== CAR DC5:0 ==

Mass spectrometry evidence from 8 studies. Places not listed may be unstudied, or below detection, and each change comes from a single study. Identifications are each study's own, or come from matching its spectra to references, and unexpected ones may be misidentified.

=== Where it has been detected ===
blood plasma (Homo sapiens) | 5 studies
feces (Homo sapiens) | 2 studies
iPSC-derived neural progenitor cells (Homo sapiens) | 1 study
iPSC-derived forebrain neurons (Homo sapiens) | 1 study
iPSC-derived forebrain excitatory neurons (Homo sapiens) | 1 study
blood plasma (Mus musculus) | 1 study
blood serum (Mus musculus) | 1 study
feces (microbial community with Homo sapiens) | 1 study

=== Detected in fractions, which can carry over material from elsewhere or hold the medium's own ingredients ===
lymphoblastoid cell lines, culture medium (Homo sapiens) | 1 study
neural progenitor cells, culture medium (Homo sapiens) | 1 study

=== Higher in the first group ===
plasma of mice bearing A375 human melanoma xenografts; LCT-MCT ketogenic diet vs control diet: 2.4× (n=10)
plasma of mice bearing WM3000 human melanoma xenografts; long-chain triglyceride ketogenic diet vs control diet: 1.7× (n=12)
plasma of mice bearing WM3000 human melanoma xenografts; LCT-MCT ketogenic diet vs control diet: 5.3× (n=12)
plasma of mice bearing WM3311 human melanoma xenografts; long-chain triglyceride ketogenic diet vs control diet: 2.1× (n=10); this study has 3 more such comparisons

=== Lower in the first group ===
feces of infants and young children; age 2 months vs birth: 39× (n=40)
feces of infants and young children; age 6 months vs birth: 40× (n=40)
feces of infants and young children; age 24 months vs birth: 350× (n=40)